Macaca mulatta Aldo-keto reductase family 1 member D1 (AKR1D1) [A0A1D5RJH1]

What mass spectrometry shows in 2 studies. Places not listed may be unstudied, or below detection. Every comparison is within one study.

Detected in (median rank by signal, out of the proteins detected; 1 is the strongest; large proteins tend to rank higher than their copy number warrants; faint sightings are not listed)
  duodenum: rank 36 of 5900 (1 study)
  liver: rank 48 of 4900 (1 study)
  thyroid gland: rank 94 of 5000 (1 study)
  stomach: rank 120 of 6600 (1 study)
  kidney: rank 120 of 5900 (1 study)
  lung: rank 180 of 6200 (1 study)
  pancreas: rank 200 of 5300 (1 study)
  supramarginal gyrus: rank 220 of 6200 (1 study)
  facial skin: rank 170 of 3400 (1 study)
  aortic arch: rank 290 of 4800 (1 study)
  heart: rank 280 of 3300 (1 study)
  carotid artery: rank 350 of 4500 (1 study)
  thymus: rank 520 of 6800 (1 study)
  hippocampus: rank 590 of 5800 (1 study)
  ileocecum: rank 600 of 5300 (1 study)
  ovary: rank 570 of 4400 (1 study)
  hypothalamus: rank 760 of 6100 (1 study)
  entorhinal cortex: rank 410 of 1300 (1 study)
  primary visual cortex: rank 480 of 1200 (1 study)
  spleen: rank 1200 of 6400 (1 study)